Salmo salar S10A5 (Protein S100-A5-like)

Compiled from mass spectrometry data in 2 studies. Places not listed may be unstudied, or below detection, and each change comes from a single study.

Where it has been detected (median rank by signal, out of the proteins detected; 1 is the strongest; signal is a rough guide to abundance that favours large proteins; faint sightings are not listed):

  skin mucus; #250 of 860 (1 study)
  pituitary gland; #2300 of 9400 (1 study)
  optic tectum; #4200 of 9400 (1 study)
  telencephalon; #5100 of 9700 (1 study)
  cerebellum; #5200 of 9300 (1 study)